Human HEK293T cells overexpressing OX40L compared with parental cells

HEK293T cells were engineered to overexpress human OX40L (TNFSF4), the membrane ligand of the OX40 receptor, which delivers a co-stimulatory signal to activated T cells. Whole-cell lysates of these cells were compared with wild-type HEK293T cells by label-free proteomics. The engineered cells were used to produce exosomes that display OX40L on their surface.

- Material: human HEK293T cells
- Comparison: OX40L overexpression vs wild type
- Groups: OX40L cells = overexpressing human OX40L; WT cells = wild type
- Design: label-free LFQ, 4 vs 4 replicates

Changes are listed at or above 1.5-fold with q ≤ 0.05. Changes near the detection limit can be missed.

Of 3562 proteins compared, 45 were higher and 21 lower in “OX40L cells” than in “WT cells”.

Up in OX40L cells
symbol	accession	name	fold	q
HSF1	Q00613	Heat shock factor protein 1	3.4x	0.002
ADAMTS1	Q9UHI8	A disintegrin and metalloproteinase with thrombospondin motifs 1	2.4x	0.009
NEFL	P07196	Neurofilament light polypeptide	2x	0.001
TLE3	Q04726	Transducin-like enhancer protein 3	1.9x	0.0009
BLVRA	P53004	Biliverdin reductase A	1.8x	0.006
CRABP2	P29373	Cellular retinoic acid-binding protein 2	1.7x	0.006
EHD1	Q9H4M9	EH domain-containing protein 1	1.7x	0.009
BLVRB	P30043	Flavin reductase (NADPH)	1.6x	0.04
MAP2K3	P46734	Dual specificity mitogen-activated protein kinase kinase 3	1.6x	0.03
DRG2	P55039	Developmentally-regulated GTP-binding protein 2	1.6x	0.002
DHRS7B	Q6IAN0	Dehydrogenase/reductase SDR family member 7B	1.6x	0.05
MID1	O15344	E3 ubiquitin-protein ligase Midline-1	1.5x	0.002
FAM98A	Q8NCA5	Protein FAM98A	1.5x	0.02
CORO7	P57737	Coronin-7	1.5x	0.006

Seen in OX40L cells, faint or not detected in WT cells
gene name	protein id	name	replicates detected
TNFSF4	P23510	Tumor necrosis factor ligand superfamily member 4	4/4
DPY30	Q9C005	Protein dpy-30 homolog	4/4
DERPC	P0CG12	Decreased expression in renal and prostate cancer protein	4/4
MAP1LC3B/MAP1LC3B2	Q9GZQ8	Microtubule-associated protein 1 light chain 3 beta	4/4
RIMOC1	A6NDU8	RAB7A-interacting MON1-CCZ1 complex subunit 1	4/4
PTK2	Q05397	Focal adhesion kinase 1	4/4
RB1CC1	Q8TDY2	RB1-inducible coiled-coil protein 1	4/4
NAGK	Q9UJ70	N-acetyl-D-glucosamine kinase	4/4
INTS3	Q68E01	Integrator complex subunit 3	4/4
NELFCD	Q8IXH7	Negative elongation factor C/D	4/4
EIF2B5	Q13144	Translation initiation factor eIF2B subunit epsilon	4/4
LAMTOR2	Q9Y2Q5	Ragulator complex protein LAMTOR2	4/4
STX10	O60499	Syntaxin-10	4/4
C1orf122	Q6ZSJ8	Uncharacterized protein C1orf122	4/4
NDUFB1	O75438	NADH dehydrogenase [ubiquinone] 1 beta subcomplex subunit 1	4/4
GRK2	P25098	Beta-adrenergic receptor kinase 1	4/4
VPS11	Q9H270	Vacuolar protein sorting-associated protein 11 homolog	4/4
PURB	Q96QR8	Transcriptional regulator protein Pur-beta	4/4
RAVER2	Q9HCJ3	Ribonucleoprotein PTB-binding 2	4/4
PPIP5K2	O43314	Inositol hexakisphosphate and diphosphoinositol-pentakisphosphate kinase 2	4/4
DENND10/DENND10P1	Q8TCE6	DENN domain-containing protein 10	4/4
MYL6B	P14649	Myosin light chain 6B	4/4
INPPL1	O15357	Phosphatidylinositol 3,4,5-trisphosphate 5-phosphatase 2	4/4
GRB10	Q13322	Growth factor receptor-bound protein 10	4/4
ZFAND6	Q6FIF0	AN1-type zinc finger protein 6	4/4
BNIP1	Q12981	Vesicle transport protein SEC20	4/4
SNX17	Q15036	Sorting nexin-17	4/4
TAF6L	Q9Y6J9	TAF6-like RNA polymerase II p300/CBP-associated factor-associated factor 65 kDa subunit 6L	4/4
MIB1	Q86YT6	E3 ubiquitin-protein ligase MIB1	4/4
SPAG5	Q96R06	Sperm-associated antigen 5	4/4
ADAM9	Q13443	Disintegrin and metalloproteinase domain-containing protein 9	4/4

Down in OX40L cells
gene name	accession	description	fold	q
RBM4	Q9BWF3	RNA-binding protein 4	3.8x	8e-08
ARF6	P62330	ADP-ribosylation factor 6	2.4x	0.01
HACD2	Q6Y1H2	Very-long-chain (3R)-3-hydroxyacyl-CoA dehydratase 2	2.2x	0.0009
SMU1	Q2TAY7	WD40 repeat-containing protein SMU1	2.1x	0.006
RPL35	P42766	Large ribosomal subunit protein uL29	2x	0.01
ALCAM	Q13740	CD166 antigen	2x	0.001
WDR48	Q8TAF3	WD repeat-containing protein 48	2x	0.0009
RABGAP1L	Q5R372	Rab GTPase-activating protein 1-like	1.9x	0.008
APP	P05067	Amyloid-beta precursor protein	1.9x	0.03
WDR36	Q8NI36	WD repeat-containing protein 36	1.7x	0.0001
H1-2	P16403	Histone H1.2	1.7x	0.0009
ETF1	P62495	Eukaryotic peptide chain release factor subunit 1	1.7x	0.004
IPO4	Q8TEX9	Importin-4	1.6x	0.04
MYO1C	O00159	Unconventional myosin-Ic	1.6x	0.001
POLD2	P49005	DNA polymerase delta subunit 2	1.6x	0.02
ARPC1A	Q92747	Actin-related protein 2/3 complex subunit 1A	1.6x	0.0006
DSP	P15924	Desmoplakin	1.6x	0.05
RAP1B/RAP1BL	P61224	Ras-related protein Rap-1b	1.6x	0.02
ZBTB8OS	Q8IWT0	Protein archease	1.6x	0.01
PKP2	Q99959	Plakophilin-2	1.5x	0.01
PRP4K	Q13523	Serine/threonine-protein kinase PRP4 homolog	1.5x	0.01

OX40L itself is detected only in the overexpressing cells, which confirms the engineering. Many of the other differences are modest, and some proteins, including several linked to autophagy, are detected only in the engineered cells. These changes may reflect transduction or selection of the engineered line rather than a consequence of OX40L itself.